**Protein content of Streptococcus pneumoniae strain 4559 grown in serum (rows 1–260 of 1040)**

Streptococcus pneumoniae is a leading cause of pneumonia and sepsis. A strain was incubated in serum for two hours at 37 °C after inoculation at OD600 0.5, to model growth in blood. Whole-cell proteins were measured by label-free SWATH mass spectrometry.

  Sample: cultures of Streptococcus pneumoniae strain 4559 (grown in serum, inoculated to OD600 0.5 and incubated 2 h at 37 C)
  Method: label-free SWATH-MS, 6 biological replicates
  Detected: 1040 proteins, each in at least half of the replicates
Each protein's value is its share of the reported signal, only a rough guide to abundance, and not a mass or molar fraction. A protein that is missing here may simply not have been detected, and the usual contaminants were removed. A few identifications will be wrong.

1. WP_000395924.1, type 1 glycerol-3-phosphate oxidase | 27000 ppm
2. WP_000260666.1, type I glyceraldehyde-3-phosphate dehydrogenase | 26000 ppm
3. spxB, Pyruvate oxidase | 21000 ppm
4. WP_001096743.1, phosphoglycerate kinase | 20000 ppm
5. WP_000064115.1, Asp23/Gls24 family envelope stress response protein | 18000 ppm
6. WP_001040724.1, elongation factor Tu | 15000 ppm
7. WP_000094623.1, arginine deiminase | 14000 ppm
8. WP_000672121.1, carbohydrate ABC transporter substrate-binding protein | 13000 ppm
9. WP_000185363.1, ornithine carbamoyltransferase | 13000 ppm
10. WP_000958925.1, FAD-containing oxidoreductase | 13000 ppm
11. WP_001229139.1, tagatose-bisphosphate aldolase | 12000 ppm
12. WP_000013420.1, carbamate kinase | 11000 ppm
13. WP_000021975.1, PTS mannose transporter subunit IIAB | 11000 ppm
14. WP_000512911.1, 50S ribosomal protein L2 | 10000 ppm
15. WP_000120709.1, L-lactate oxidase | 9800 ppm
16. WP_000013542.1, 50S ribosomal protein L5 | 9600 ppm
17. WP_000022815.1, phosphopyruvate hydratase | 9500 ppm
18. WP_001001621.1, 30S ribosomal protein S1 | 9500 ppm
19. WP_001029580.1, thioredoxin | 9400 ppm
20. WP_000095478.1, extracellular solute-binding protein | 8500 ppm
21. WP_000092756.1, 30S ribosomal protein S4 | 8400 ppm
22. WP_000245505.1, 30S ribosomal protein S8 | 8300 ppm
23. rpsB, Small ribosomal subunit protein uS2 | 7800 ppm
24. WP_000240132.1, phosphoglycerate mutase | 7800 ppm
25. WP_001019003.1, fructose-bisphosphate aldolase | 7600 ppm
26. WP_000033099.1, phosphopentomutase | 7200 ppm
27. WP_000874201.1, 30S ribosomal protein S5 | 7000 ppm
28. WP_000076776.1, glycerol kinase GlpK | 6600 ppm
29. WP_000075973.1, 30S ribosomal protein S9 | 6600 ppm
30. WP_000116465.1, trigger factor | 6400 ppm
31. WP_000031585.1, chaperonin GroEL | 6200 ppm
32. WP_000434643.1, thioredoxin | 6200 ppm
33. WP_000529936.1, 30S ribosomal protein S3 | 6100 ppm
34. WP_000774063.1, beta-ketoacyl-ACP synthase II | 6000 ppm
35. pgi, Glucose-6-phosphate isomerase | 6000 ppm
36. dnaK, Chaperone protein DnaK | 5800 ppm
37. WP_000087873.1, 30S ribosomal protein S7 | 5700 ppm
38. WP_000039649.1, NAD(P)H-dependent oxidoreductase | 5500 ppm
39. WP_001042814.1, pyruvate kinase | 5500 ppm
40. WP_001044624.1, 50S ribosomal protein L13 | 5200 ppm
41. WP_001216910.1, galactose-6-phosphate isomerase subunit LacB | 5100 ppm
42. WP_000497691.1, 50S ribosomal protein L24 | 5000 ppm
43. WP_000204727.1, L-lactate dehydrogenase | 5000 ppm
44. WP_001196961.1, 50S ribosomal protein L7/L12 | 5000 ppm
45. WP_000109957.1, CsbD family protein | 5000 ppm
46. ftsZ, Cell division protein FtsZ | 4800 ppm
47. WP_001068669.1, 50S ribosomal protein L19 | 4600 ppm
48. WP_000086633.1, 50S ribosomal protein L6 | 4500 ppm
49. WP_000167755.1, acetate kinase | 4400 ppm
50. WP_001812858.1, DNA-directed RNA polymerase subunit beta' | 4300 ppm
51. WP_001812010.1, uracil phosphoribosyltransferase | 4300 ppm
52. WP_000087897.1, triose-phosphate isomerase | 4300 ppm
53. WP_000599107.1, ribosome-associated translation inhibitor RaiA | 4300 ppm
54. WP_000772918.1, 50S ribosomal protein L29 | 4200 ppm
55. WP_000229959.1, sn-glycerol-3-phosphate ABC transporter ATP-binding protein UgpC | 4100 ppm
56. WP_001152992.1, DNA gyrase subunit A | 4100 ppm
57. WP_000742232.1, peptide ABC transporter substrate-binding protein | 4000 ppm
58. SP_0092, Carbohydrate ABC transporter substrate-binding protein | 4000 ppm
59. WP_000679924.1, family 20 glycosylhydrolase | 4000 ppm
60. WP_000158797.1, NADP-dependent phosphogluconate dehydrogenase | 3900 ppm
61. WP_000710764.1, type B 50S ribosomal protein L31 | 3900 ppm
62. WP_000808063.1, elongation factor Ts | 3900 ppm
63. nox, NADH oxidase | 3800 ppm
64. WP_000248712.1, Gfo/Idh/MocA family oxidoreductase | 3700 ppm
65. WP_000094360.1, F0F1 ATP synthase subunit beta | 3700 ppm
66. WP_000820852.1, ATP-dependent 6-phosphofructokinase | 3600 ppm
67. WP_000138135.1, phosphoenolpyruvate--protein phosphotransferase | 3500 ppm
68. WP_000199265.1, endopeptidase | 3500 ppm
69. WP_000451584.1, phosphate acetyltransferase | 3400 ppm
70. WP_000090347.1, elongation factor G | 3400 ppm
71. WP_000907145.1, DNA-directed RNA polymerase subunit beta | 3400 ppm
72. WP_001050436.1, adenylate kinase | 3300 ppm
73. WP_000521411.1, phosphoglucosamine mutase | 3300 ppm
74. WP_000199540.1, NADP-specific glutamate dehydrogenase | 3300 ppm
75. WP_000067860.1, transketolase | 3200 ppm
76. WP_001149103.1, M1 family metallopeptidase | 3200 ppm
77. WP_001035358.1, hypothetical protein | 3100 ppm
78. WP_000241719.1, Gfo/Idh/MocA family oxidoreductase | 3100 ppm
79. WP_001036128.1, BMP family ABC transporter substrate-binding protein | 3100 ppm
80. WP_001118385.1, 30S ribosomal protein S11 | 3100 ppm
81. WP_000649468.1, zinc-dependent alcohol dehydrogenase family protein | 3000 ppm
82. WP_000114489.1, Fe-S cluster assembly ATPase SufC | 3000 ppm
83. WP_000078473.1, N-acetylmannosamine-6-phosphate 2-epimerase | 3000 ppm
84. WP_127820913.1, YSIRK-type signal peptide-containing protein | 3000 ppm
85. WP_001287278.1, 50S ribosomal protein L10 | 2900 ppm
86. WP_000331493.1, 50S ribosomal protein L17 | 2900 ppm
87. WP_001135651.1, N-acetylmannosamine-6-phosphate 2-epimerase | 2900 ppm
88. WP_000996644.1, F0F1 ATP synthase subunit alpha | 2900 ppm
89. WP_000046031.1, nucleotide exchange factor GrpE | 2900 ppm
90. WP_000024543.1, 50S ribosomal protein L4 | 2800 ppm
91. WP_001085809.1, 50S ribosomal protein L11 | 2700 ppm
92. WP_001142332.1, 30S ribosomal protein S12 | 2700 ppm
93. WP_000029272.1, galactose-6-phosphate isomerase subunit LacA | 2600 ppm
94. WP_000990607.1, catabolite control protein A | 2600 ppm
95. WP_001151785.1, 30S ribosomal protein S6 | 2600 ppm
96. WP_000533766.1, 30S ribosomal protein S19 | 2600 ppm
97. ply, Pneumolysin | 2600 ppm
98. WP_000121704.1, phospho-sugar mutase | 2600 ppm
99. WP_001291644.1, endolytic transglycosylase MltG | 2500 ppm
100. WP_000054195.1, ABC transporter ATP-binding protein | 2500 ppm
101. glgC, Glucose-1-phosphate adenylyltransferase | 2500 ppm
102. WP_000568988.1, DNA-directed RNA polymerase subunit alpha | 2500 ppm
103. proS, Proline--tRNA ligase | 2500 ppm
104. WP_001162941.1, dihydrolipoyl dehydrogenase | 2500 ppm
105. WP_000686966.1, Sapep family Mn(2+)-dependent dipeptidase | 2500 ppm
106. tyrS, Tyrosine--tRNA ligase | 2400 ppm
107. WP_000202225.1, UTP--glucose-1-phosphate uridylyltransferase GalU | 2400 ppm
108. WP_001262223.1, ribosome recycling factor | 2400 ppm
109. WP_000687070.1, glucose-1-phosphate adenylyltransferase subunit GlgD | 2400 ppm
110. WP_000744551.1, ATP-dependent metallopeptidase FtsH/Yme1/Tma family protein | 2400 ppm
111. WP_000036043.1, manganese-dependent inorganic pyrophosphatase | 2300 ppm
112. WP_000568640.1, elongation factor P | 2300 ppm
113. WP_000136861.1, PTS mannose/fructose/sorbose transporter family subunit IID | 2300 ppm
114. WP_001284513.1, 30S ribosomal protein S10 | 2200 ppm
115. WP_127820891.1, enoyl-[acyl-carrier-protein] reductase FabK | 2200 ppm
116. WP_001085675.1, 50S ribosomal protein L1 | 2200 ppm
117. WP_001018251.1, 30S ribosomal protein S15 | 2200 ppm
118. WP_000090781.1, 30S ribosomal protein S13 | 2100 ppm
119. WP_000991639.1, aminopeptidase C | 2100 ppm
120. WP_000156967.1, PTS system mannose/fructose/N-acetylgalactosamine-transporter subunit IIB | 2100 ppm
121. WP_001278167.1, hypothetical protein | 2000 ppm
122. WP_000064402.1, bifunctional UDP-N-acetylglucosamine diphosphorylase/glucosamine-1-phosphate N-acetyltransferase GlmU | 2000 ppm
123. WP_001272961.1, peptide deformylase | 2000 ppm
124. WP_000747993.1, aspartate--ammonia ligase | 2000 ppm
125. WP_000073428.1, IMP dehydrogenase | 2000 ppm
126. WP_000031078.1, glutamate--tRNA ligase | 1900 ppm
127. WP_000146947.1, phosphocarrier protein HPr | 1900 ppm
128. WP_000654135.1, N-acetylneuraminate lyase | 1900 ppm
129. WP_000916509.1, 50S ribosomal protein L27 | 1900 ppm
130. WP_001813655.1, adenylosuccinate synthase | 1900 ppm
131. infB, Translation initiation factor IF-2 | 1900 ppm
132. WP_001122900.1, type I glutamate--ammonia ligase | 1800 ppm
133. WP_001274089.1, preprotein translocase subunit SecA | 1800 ppm
134. WP_000960946.1, 50S ribosomal protein L16 | 1800 ppm
135. WP_000257841.1, acyl carrier protein | 1800 ppm
136. argS, Arginine--tRNA ligase | 1800 ppm
137. WP_000818137.1, 50S ribosomal protein L22 | 1800 ppm
138. WP_000125045.1, dipeptidase PepV | 1800 ppm
139. WP_000842560.1, peptide ABC transporter substrate-binding protein | 1800 ppm
140. WP_000036668.1, DAK2 domain-containing protein | 1700 ppm
141. WP_000032220.1, valine--tRNA ligase | 1700 ppm
142. WP_000290417.1, 50S ribosomal protein L32 | 1700 ppm
143. WP_000260642.1, formate C-acetyltransferase | 1700 ppm
144. WP_000738758.1, sugar ABC transporter substrate-binding protein | 1500 ppm
145. WP_001218707.1, redox-regulated ATPase YchF | 1500 ppm
146. WP_000727952.1, peptidylprolyl isomerase PrsA | 1500 ppm
147. WP_000763052.1, 3-oxoacyl-[acyl-carrier-protein] reductase | 1500 ppm
148. WP_001281524.1, N-acetylneuraminate lyase | 1400 ppm
149. WP_000797065.1, Fe-S cluster assembly protein SufB | 1400 ppm
150. WP_001134457.1, N-acetylglucosamine-6-phosphate deacetylase | 1400 ppm
151. WP_000124836.1, 50S ribosomal protein L20 | 1400 ppm
152. WP_000160197.1, 50S ribosomal protein L3 | 1400 ppm
153. WP_000523245.1, class 1b ribonucleoside-diphosphate reductase subunit alpha | 1400 ppm
154. guaA, GMP synthase [glutamine-hydrolyzing] | 1400 ppm
155. WP_001055347.1, 50S ribosomal protein L23 | 1400 ppm
156. WP_001207696.1, ribosome biogenesis GTPase Der | 1400 ppm
157. lytA, Autolysin | 1400 ppm
158. WP_001126409.1, carbamoyl-phosphate synthase large subunit | 1400 ppm
159. WP_000272318.1, thioredoxin-disulfide reductase | 1400 ppm
160. WP_000243919.1, aminopeptidase | 1300 ppm
161. WP_000169270.1, 6-phospho-beta-galactosidase | 1300 ppm
162. WP_000811747.1, alanine--tRNA ligase | 1300 ppm
163. WP_001284639.1, HU family DNA-binding protein | 1300 ppm
164. WP_000076479.1, CoA-binding protein | 1300 ppm
165. WP_000380916.1, GTP cyclohydrolase I FolE | 1300 ppm
166. WP_001291396.1, methionine--tRNA ligase | 1300 ppm
167. WP_000164111.1, translational GTPase TypA | 1300 ppm
168. WP_001274000.1, 30S ribosomal protein S20 | 1300 ppm
169. WP_000256028.1, thiol peroxidase | 1300 ppm
170. WP_000575519.1, serine hydroxymethyltransferase | 1300 ppm
171. WP_000010163.1, ribose-phosphate diphosphokinase | 1200 ppm
172. WP_000167622.1, ACP S-malonyltransferase | 1200 ppm
173. WP_000575207.1, ABC transporter ATP-binding protein | 1200 ppm
174. WP_000697295.1, glycogen synthase GlgA | 1200 ppm
175. WP_000743617.1, DUF1846 domain-containing protein | 1200 ppm
176. WP_000833735.1, zinc-binding dehydrogenase | 1200 ppm
177. WP_000164783.1, glycine--tRNA ligase subunit beta | 1200 ppm
178. adhE, Aldehyde-alcohol dehydrogenase | 1200 ppm
179. WP_000220953.1, tRNA uridine-5-carboxymethylaminomethyl(34) synthesis enzyme MnmG | 1200 ppm
180. WP_001156541.1, UDP-glucose 4-epimerase GalE | 1100 ppm
181. WP_001130036.1, hypothetical protein | 1100 ppm
182. WP_001085463.1, recombinase RecA | 1100 ppm
183. deoC, Deoxyribose-phosphate aldolase | 1100 ppm
184. WP_010976600.1, DivIVA domain-containing protein | 1100 ppm
185. WP_127820916.1, extracellular solute-binding protein | 1100 ppm
186. WP_000869675.1, aspartate kinase | 1100 ppm
187. WP_000064815.1, septation ring formation regulator EzrA | 1100 ppm
188. pyrDA, Probable dihydroorotate dehydrogenase A (fumarate) | 1100 ppm
189. WP_000830881.1, aspartate--tRNA ligase | 1100 ppm
190. WP_000616545.1, 50S ribosomal protein L14 | 1100 ppm
191. WP_000671113.1, DEAD/DEAH box helicase | 1100 ppm
192. WP_000790743.1, iron-siderophore ABC transporter substrate-binding protein | 1100 ppm
193. WP_000331980.1, ribonuclease J | 1100 ppm
194. WP_000670173.1, nitroreductase family protein | 1100 ppm
195. ilvC, Ketol-acid reductoisomerase (NADP(+)) | 1000 ppm
196. WP_012386624.1, 50S ribosomal protein L30 | 1000 ppm
197. WP_000011782.1, leucine--tRNA ligase | 1000 ppm
198. WP_000858246.1, siderophore ABC transporter substrate-binding protein | 1000 ppm
199. WP_000201898.1, RNA polymerase sigma factor RpoD | 1000 ppm
200. WP_001156802.1, alpha-glucosidase | 1000 ppm
201. WP_000974746.1, superoxide dismutase | 1000 ppm
202. WP_000159554.1, ABC transporter ATP-binding protein | 1000 ppm
203. ileS, Isoleucine--tRNA ligase | 1000 ppm
204. WP_000863033.1, UDP-N-acetylmuramoyl-L-alanine--D-glutamate ligase | 1000 ppm
205. WP_000065990.1, YlbF/YmcA family competence regulator | 990 ppm
206. WP_000078572.1, ROK family glucokinase | 990 ppm
207. WP_000863651.1, signal recognition particle protein | 980 ppm
208. WP_000748875.1, peptide ABC transporter substrate-binding protein | 970 ppm
209. WP_000766087.1, 50S ribosomal protein L15 | 960 ppm
210. gatA, Glutamyl-tRNA(Gln) amidotransferase subunit A | 950 ppm
211. dapH, 2,3,4,5-tetrahydropyridine-2,6-dicarboxylate N-acetyltransferase | 950 ppm
212. WP_000003935.1, methionine adenosyltransferase | 950 ppm
213. WP_000610745.1, adenylosuccinate lyase | 950 ppm
214. WP_000604272.1, tagatose-6-phosphate kinase | 940 ppm
215. WP_000065637.1, ribonuclease J | 940 ppm
216. WP_001232816.1, LPXTG-anchored pullulanase SpuA | 930 ppm
217. WP_000961567.1, phenylalanine--tRNA ligase subunit beta | 920 ppm
218. WP_000128639.1, phosphate ABC transporter ATP-binding protein | 920 ppm
219. WP_000058201.1, phosphoenolpyruvate carboxylase | 910 ppm
220. pnp, Polyribonucleotide nucleotidyltransferase | 910 ppm
221. WP_000963953.1, SPFH domain-containing protein | 900 ppm
222. WP_000775849.1, histidine--tRNA ligase | 900 ppm
223. WP_000488675.1, acetyl-CoA carboxylase biotin carboxylase subunit | 890 ppm
224. WP_000950139.1, glycogen/starch/alpha-glucan family phosphorylase | 890 ppm
225. WP_000767195.1, DUF1827 family protein | 890 ppm
226. WP_000102464.1, lysine--tRNA ligase | 880 ppm
227. WP_001173353.1, acetyl-CoA carboxylase carboxyltransferase subunit beta | 870 ppm
228. WP_000134047.1, DNA topoisomerase (ATP-hydrolyzing) subunit B | 870 ppm
229. WP_000376736.1, transcription termination/antitermination protein NusG | 870 ppm
230. WP_000590563.1, PTS sugar transporter subunit IIB | 870 ppm
231. ftsA, Cell division protein FtsA | 860 ppm
232. WP_074017583.1, tRNA dihydrouridine synthase DusB | 860 ppm
233. WP_000666469.1, pyridoxal phosphate-dependent aminotransferase | 860 ppm
234. WP_000992855.1, DNA helicase PcrA | 850 ppm
235. pepT, Peptidase T | 850 ppm
236. accA, Acetyl-coenzyme A carboxylase carboxyl transferase subunit alpha | 850 ppm
237. WP_000216377.1, homoserine dehydrogenase | 840 ppm
238. WP_000268761.1, 30S ribosomal protein S16 | 840 ppm
239. WP_000881171.1, Nif3-like dinuclear metal center hexameric protein | 840 ppm
240. WP_000334277.1, glutamine--fructose-6-phosphate transaminase (isomerizing) | 830 ppm
241. WP_000664181.1, capsular polysaccharide biosynthesis protein CpsC | 820 ppm
242. WP_000209199.1, glutamyl aminopeptidase | 820 ppm
243. WP_000040907.1, aminopeptidase P family protein | 820 ppm
244. WP_000199383.1, NADP-dependent glyceraldehyde-3-phosphate dehydrogenase | 810 ppm
245. pepX, Xaa-Pro dipeptidyl-peptidase | 810 ppm
246. WP_000632768.1, tRNA uridine-5-carboxymethylaminomethyl(34) synthesis GTPase MnmE | 800 ppm
247. WP_000649161.1, alcohol dehydrogenase AdhP | 800 ppm
248. WP_000196413.1, Fe-S cluster assembly protein SufD | 790 ppm
249. WP_000884246.1, serine--tRNA ligase | 790 ppm
250. WP_000165444.1, tryptophan--tRNA ligase | 790 ppm
251. WP_000061641.1 | 790 ppm
252. WP_000025400.1, ABC-F family ATP-binding cassette domain-containing protein | 780 ppm
253. gatB, Aspartyl/glutamyl-tRNA(Asn/Gln) amidotransferase subunit B | 780 ppm
254. WP_000929854.1, ABC transporter ATP-binding protein | 780 ppm
255. WP_000030213.1, alkaline shock response membrane anchor protein AmaP | 780 ppm
256. WP_000361173.1, phosphoribosylformylglycinamidine synthase | 780 ppm
257. WP_139665156.1, YSIRK-type signal peptide-containing protein | 780 ppm
258. cmk, Cytidylate kinase | 780 ppm
259. WP_000724953.1, amino acid ABC transporter substrate-binding protein | 770 ppm
260. WP_000339018.1, bifunctional Cof-type HAD-IIB family hydrolase/peptidylprolyl isomerase | 770 ppm

Glycerol-3-phosphate oxidase, glyceraldehyde-3-phosphate dehydrogenase, pyruvate oxidase SpxB and phosphoglycerate kinase lead the list. The arginine deiminase pathway enzymes (arginine deiminase, ornithine carbamoyltransferase, carbamate kinase) are also abundant, as are glycerol kinase GlpK and the tagatose-pathway enzymes LacB and tagatose-bisphosphate aldolase.